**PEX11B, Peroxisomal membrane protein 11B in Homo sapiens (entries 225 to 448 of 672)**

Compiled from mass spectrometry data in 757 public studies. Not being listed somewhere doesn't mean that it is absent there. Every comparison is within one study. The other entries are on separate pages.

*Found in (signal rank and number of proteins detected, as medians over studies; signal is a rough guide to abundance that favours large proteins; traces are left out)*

- T24 cells: #2700 of 6400 (2 studies, 1700 to 3700)
- craniopharyngioma: #2000 of 3600 (1 study)
- SK-OV-3 cells: #2400 of 4900 (2 studies, 1800 to 2900)
- cortical organoids: #2400 of 4900 (4 studies, 1900 to 2900)
- 1BR3-hTERT cells: #2900 of 7400 (1 study)
- MM.1S cells: #2600 of 5600 (6 studies, 1700 to 4800)
- keratinocytes: #2100 of 3800 (3 studies, 1800 to 2200)
- Calu-3 cells: #3000 of 7400 (2 studies, 2400 to 3500)
- liver spheroids: #2600 of 5900 (1 study)
- synovial membrane: #2900 of 7000 (1 study)
- TEX cells: #2800 of 6800 (1 study)
- SIG-M5 cells: #2600 of 5800 (1 study)
- endothelial colony forming cells: #3200 of 8300 (1 study)
- foreskin fibroblasts: #2500 of 5100 (2 studies, 1900 to 3100)
- exocrine pancreas parenchyma: #2700 of 5900 (1 study)
- gingival fibroblasts (Homo sapiens with Human alphaherpesvirus 1): #2500 of 5200 (1 study)
- iPSC-derived neuronal cells: #3100 of 7600 (1 study)
- bronchial epithelial cells: #2400 of 4600 (2 studies, 2200 to 2600)
- stem cell-derived cardiomyocyte aggregates: #2200 of 4000 (1 study)
- substantia nigra: #2600 of 5200 (1 study)
- mesangial cells: #2900 of 6800 (1 study)
- pancreatic stroma: #2600 of 5300 (1 study)
- JHOC-5 cells: #3000 of 6900 (2 studies, 2600 to 3300)
- germinal vesicle oocytes: #2800 of 6000 (1 study)
- peripheral blood leukocytes: #2300 of 4100 (1 study)
- iPSC-derived cortical neurons: #2700 of 5500 (2 studies, 2600 to 2700)
- MOLT-4 cells: #2800 of 6100 (1 study)
- HL-60 cells: #2700 of 5500 (2 studies, 1800 to 3600)
- HFFF-TERT fibroblasts (Homo sapiens with Human betaherpesvirus 5): #3200 of 7800 (1 study)
- HaCaT cells: #3100 of 7100 (4 studies, 430 to 4000)
- KGN cells: #2500 of 4600 (2 studies, 2200 to 2700)
- left ventricle: #3000 of 6700 (2 studies, 2700 to 3300)
- EOL-1 cells: #2800 of 5900 (1 study)
- PL-21 cells: #2800 of 5700 (1 study)
- NCI-H1568 cells: #3100 of 7200 (1 study)
- pancreatic islets: #3100 of 6900 (1 study)
- SW1990 cells: #3100 of 7000 (1 study)
- ovarian carcinoma: #2400 of 4400 (1 study)
- blood platelets: #2400 of 4100 (1 study)
- HFFF2 cells: #3000 of 6700 (1 study)
- tonsil: #2600 of 5000 (1 study)
- myocardium: #2000 of 2800 (1 study)
- JJN-3 cells: #3400 of 8400 (1 study)
- LX-2 cells: #3200 of 7300 (2 studies)
- HepG2 cells: #3100 of 7000 (16 studies, middle half 2500 to 4100)
- bronchial epithelial cells (Homo sapiens with Severe acute respiratory syndrome-related coronavirus): #2700 of 5400 (1 study)
- adipocytes: #2000 of 3000 (1 study)
- bronchial epithelial cells (Homo sapiens with Severe acute respiratory syndrome coronavirus 2): #2700 of 5400 (1 study)
- induced neurons: #3200 of 7600 (3 studies, 2700 to 3400)
- SH-SY5Y cells: #3300 of 8000 (10 studies, middle half 2600 to 4000)
- colon: #2500 of 4400 (5 studies, 2300 to 3300)
- ovarian tumor: #3200 of 7300 (3 studies, 3000 to 3500)
- T-REx-293 cells: #3100 of 7100 (2 studies, 3100 to 3200)
- MOLM-13 cells: #3300 of 7600 (2 studies, 3200 to 3300)
- esophagus: #2900 of 5800 (3 studies, 1300 to 3600)
- NB4 cells: #2600 of 4900 (2 studies, 2500 to 2800)
- iPSC-derived cardiac cells: #3100 of 6800 (1 study)
- HT-1080 cells: #3400 of 8200 (3 studies, 2000 to 3700)
- intestinal epithelial cell monolayers: #2800 of 5500 (1 study)
- NCI-H2030 cells: #2800 of 5600 (2 studies, 2500 to 3100)
- bone marrow plasma cells: #2700 of 4900 (2 studies, 1900 to 3400)
- OVSAHO cells: #2700 of 5000 (1 study)
- meibomian gland carcinoma cells: #2300 of 3800 (1 study)
- granulosa cells: #2900 of 5700 (1 study)
- CuFi-5 cells: #2300 of 3700 (1 study)
- lentoid bodies: #3600 of 8700 (1 study)
- MM6 cells: #2900 of 5900 (1 study)
- OCI-AML3 cells: #2500 of 4300 (3 studies, 2400 to 2900)
- BT-20 cells: #3500 of 8100 (1 study)
- mesenchymal stem cells: #2200 of 3300 (3 studies, 1300 to 3400)
- RS4;11 cells: #2900 of 5800 (1 study)
- HEK293T cells: #3300 of 7200 (13 studies, middle half 3000 to 3800)
- SNU-423 cells: #3100 of 6600 (1 study)
- skull bone marrow: #2500 of 4300 (1 study)
- activated CD4+ T cells: #2300 of 3400 (1 study)
- Jurkat cells: #3200 of 6700 (12 studies, middle half 2800 to 3400)
- SK-MEL-2 cells: #3500 of 8000 (1 study)
- SUM159PT cells: #2900 of 5600 (3 studies, 2300 to 4700)
- bile duct: #2600 of 4600 (1 study)
- SW1463 cells: #3600 of 8600 (1 study)
- pluripotent stem cell-derived neurons: #2500 of 4100 (1 study)
- HPNE cells: #2700 of 4900 (1 study)
- adrenal gland: #3200 of 6900 (2 studies, 1900 to 4600)
- bone marrow mesenchymal stromal cells: #3000 of 5800 (1 study)
- DLD-1 cells: #3700 of 8900 (3 studies, 3500 to 4700)
- neural progenitor cells: #3300 of 7300 (3 studies, 2800 to 4700)
- urothelial cells: #3400 of 7500 (1 study)
- dermal lymphatic endothelial cells: #2700 of 4600 (1 study)
- teratoma: #2300 of 3400 (1 study)
- HPAF-II cells: #2800 of 4900 (1 study)
- EBC-1 cells: #3300 of 7100 (1 study)
- OPM-2 cells: #3500 of 8100 (1 study)
- A549 cells (Homo sapiens with Influenza B virus): #2900 of 5300 (1 study)
- A375 cells: #3100 of 6100 (9 studies, middle half 3000 to 4300)
- white matter: #3300 of 6900 (1 study)
- urothelial cells (Homo sapiens with BK polyomavirus): #3400 of 7500 (1 study)
- neurons: #3000 of 5800 (1 study)
- KG-1 cells: #3100 of 6000 (1 study)
- Caco-2 cells (Homo sapiens with Severe acute respiratory syndrome coronavirus 2): #3400 of 7400 (1 study)
- LGG275 astrocytoma cells: #2900 of 5300 (1 study)
- BxPC-3 cells: #2300 of 3400 (2 studies, 2300 to 2400)
- cardiac organoids: #2800 of 5000 (2 studies, 1600 to 4000)
- AC16 cells: #3200 of 6500 (2 studies, 2400 to 4000)
- iPSC-derived astrocytes (Homo sapiens with JC polyomavirus): #3500 of 7600 (1 study)
- MIA PaCa-2 cells: #3100 of 6100 (7 studies, 2200 to 3500)
- coronary artery endothelial cells: #2500 of 3900 (2 studies, 1800 to 3300)
- colorectal cancer organoids: #3200 of 6400 (1 study)
- UT-7 cells: #3100 of 5900 (1 study)
- head and neck squamous cell carcinoma tumor: #3900 of 9200 (1 study)
- Kasumi-1 cells: #3100 of 5900 (1 study)
- neural stem cells: #3700 of 8400 (2 studies, 3600 to 3900)
- A549 cells: #3400 of 7200 (15 studies, middle half 3100 to 4100)
- HFF-1 cells (Homo sapiens with Human betaherpesvirus 5): #2900 of 5100 (1 study)
- temporal lobe: #2500 of 3800 (1 study)
- vertebra: #3100 of 5700 (1 study)
- KYSE-270 cells: #3700 of 8300 (1 study)
- CD4+CCR6+ T cells: #2900 of 5000 (1 study)
- RPE1 cells: #2800 of 4600 (3 studies, 1400 to 2800)
- MDA-MB-468 cells: #3200 of 6200 (4 studies, 1900 to 4500)
- NALM-6 cells: #3700 of 8100 (1 study)
- Caco-2 cells: #3400 of 6800 (3 studies, 2300 to 3900)
- HEK293 cells: #3500 of 7200 (24 studies, middle half 3000 to 4100)
- HEK293A cells: #2700 of 4400 (1 study)
- double-positive cells: #3100 of 5800 (1 study)
- kidney organoids: #2700 of 4200 (1 study)
- glioma stem cells: #3800 of 8500 (2 studies, 2900 to 4700)
- colon mucosa: #2800 of 4600 (2 studies, 2600 to 3000)
- Mono-Mac-6 cells: #3200 of 6000 (1 study)
- fibroblasts (Homo sapiens with Human betaherpesvirus 5): #3400 of 6900 (1 study)
- EA.hy926 cells: #3700 of 7900 (2 studies, 3100 to 4300)
- Huh7 cells (Homo sapiens with MERS coronavirus): #3500 of 6900 (1 study)
- DKFZ-BT66 cells: #3200 of 5700 (1 study)
- diffuse intrinsic pontine glioma cells: #2700 of 4100 (1 study)
- THP-1 cells (Homo sapiens with Semliki Forest virus): #3000 of 4900 (1 study)
- WaGa cells (Homo sapiens with Merkel cell polyomavirus): #2700 of 4000 (1 study)
- SW620 cells: #3500 of 6800 (1 study)
- soleus muscle: #3200 of 5800 (1 study)
- synovial fibroblasts: #3300 of 6000 (1 study)
- peripheral blood mononuclear cells: #3300 of 5900 (3 studies, 2300 to 3400)
- Ramos cells: #3500 of 6700 (2 studies, 3000 to 4000)
- A549-hACE2 cells: #3500 of 6700 (1 study)
- fibroblasts: #3600 of 7000 (4 studies, 1800 to 4800)
- primary hepatocytes: #3200 of 5400 (2 studies, 3000 to 3400)
- U2OS cells: #3700 of 7200 (6 studies, 1100 to 4900)
- cervical squamous cell carcinoma cells: #3400 of 6300 (1 study)
- carotid atherosclerotic plaque: #2900 of 4400 (1 study)
- K562 cells: #3700 of 7100 (12 studies, middle half 3400 to 4100)
- A549-hACE2 cells (Homo sapiens with Severe acute respiratory syndrome coronavirus 2): #3600 of 6700 (1 study)
- COR-L24 cells: #4000 of 8500 (1 study)
- colon organoids: #3200 of 5400 (2 studies, 2000 to 4400)
- KURAMOCHI cells: #3100 of 5100 (1 study)
- HFFF2 cells (Homo sapiens with Human betaherpesvirus 5): #3600 of 6800 (1 study)
- stem cell-derived islets: #3000 of 4700 (1 study)
- Huh7 cells: #3700 of 7300 (8 studies, middle half 2900 to 4400)
- ovarian clear cell carcinoma cells: #3400 of 6100 (1 study)
- Hs 578T cells: #3300 of 5800 (1 study)
- A375R cells: #3300 of 5600 (1 study)
- AGS cells: #3200 of 5300 (3 studies, 3000 to 4200)
- Hep3B2.1-7 cells: #3600 of 6600 (1 study)
- DU145 cells: #3500 of 6200 (2 studies, 3200 to 3700)
- OV81.2 cells: #3700 of 7200 (1 study)
- interventricular septum: #3200 of 5400 (1 study)
- HCCLM3 cells: #3400 of 5800 (1 study)
- A549-ACE2 cells (Homo sapiens with Severe acute respiratory syndrome coronavirus 2): #3300 of 5700 (1 study)
- transplanted colon organoids: #3600 of 6700 (1 study)
- 293T cells: #3900 of 7600 (1 study)
- thoracic aorta: #3700 of 6800 (1 study)
- 293T cells (Homo sapiens with Severe acute respiratory syndrome coronavirus 2): #3900 of 7600 (1 study)
- LS1034 cells: #4000 of 7900 (1 study)
- OCI-AML5 cells: #3400 of 5900 (1 study)
- HAP1 cells: #3800 of 7100 (7 studies, 2900 to 5200)
- U937 cells: #3400 of 5800 (3 studies, 2800 to 4500)
- HMy2.C1R cells: #4000 of 7700 (1 study)
- A549-ACE2 cells (Homo sapiens with Severe acute respiratory syndrome-related coronavirus): #3400 of 5700 (1 study)
- OE33 cells: #3400 of 5500 (1 study)
- prostate cancer cells: #4200 of 8400 (2 studies, 3800 to 4500)
- KG-1a cells: #3500 of 6000 (1 study)
- low-grade serous ovarian carcinoma cell lines: #3400 of 5500 (1 study)
- Ewing sarcoma xenograft tumors (Homo sapiens with Mus musculus): #3400 of 5600 (1 study)
- breast: #3700 of 6600 (2 studies, 3400 to 4000)
- MDA-MB-231-LM2 cells: #3400 of 5600 (1 study)
- SD-1 cells: #3400 of 5700 (1 study)
- pancreatic neuroendocrine neoplasm: #3800 of 7000 (1 study)
- ERα-CALUX cells: #3100 of 4700 (1 study)
- hTERT RPE-1 cells: #3400 of 5500 (2 studies, 2600 to 4200)
- SET-2 cells: #3500 of 5900 (1 study)
- retinal pigment epithelium: #3900 of 7100 (1 study)
- T2 cells: #3200 of 4700 (1 study)
- SKOV3-IP1 cells: #3700 of 6300 (1 study)
- HCT116 cells: #3700 of 6500 (14 studies, middle half 3200 to 4000)
- T-ALL cells: #4000 of 7500 (1 study)
- dentate gyrus: #3300 of 4900 (1 study)
- ES-2 cells: #3300 of 4800 (1 study)
- choroid plexus organoids: #3700 of 6300 (1 study)
- BT40 cells: #3200 of 4600 (1 study)
- mammary xenograft tumor (Homo sapiens with Mus musculus): #4300 of 8100 (1 study)
- A673 cells: #3800 of 6300 (1 study)
- HEL92.1.7 cells: #3600 of 5800 (1 study)
- LS174T cells: #3700 of 6000 (1 study)
- exocrine pancreas: #3600 of 5800 (2 studies, 3200 to 4100)
- HCT-15 cells: #3500 of 5400 (1 study)
- HFFF-TERT fibroblasts (Homo sapiens with human cytomegalovirus): #4100 of 7300 (1 study)
- bone marrow mesenchymal stem cells: #3600 of 5500 (2 studies, 2200 to 4900)
- Huh7 cells (Homo sapiens with Severe acute respiratory syndrome coronavirus 2): #4200 of 7600 (1 study)
- DKFZ-BT40 cells: #3600 of 5600 (1 study)
- pluripotent stem cells: #3600 of 5600 (1 study)
- THP-1 macrophages (Homo sapiens with Vaccinia virus): #4100 of 7200 (1 study)
- lung tumor: #3900 of 6600 (3 studies, 2800 to 4000)
- Ishikawa cells: #4000 of 6800 (1 study)
- tumor: #3800 of 6200 (1 study)
- cultured breast cell line: #4100 of 6900 (1 study)
- MDA-MB-231 cells: #4200 of 7300 (8 studies, middle half 3600 to 4700)
- RKO cells: #4100 of 7100 (4 studies, 3800 to 4700)
- NIH:OVCAR-3 cells: #3400 of 4900 (1 study)
- MEL202 R625G-DEG cells: #4400 of 7900 (1 study)
- colon goblet cells: #4100 of 6800 (1 study)
- SW480 cells: #4100 of 6900 (5 studies, 770 to 5300)
- GP2d cells: #3900 of 6200 (1 study)
- LP-1 cells: #4500 of 8100 (1 study)
- telencephalic organoids: #3800 of 5900 (1 study)
- A549-ACE2 cells: #3900 of 6000 (2 studies, 3400 to 4300)
- GSC456 glioblastoma stem cells: #4200 of 7000 (1 study)
- QBI-293 cells: #4200 of 7000 (1 study)
- A549 cells (Homo sapiens with Simian adenovirus Y25 with Severe acute respiratory syndrome coronavirus 2): #4000 of 6400 (1 study)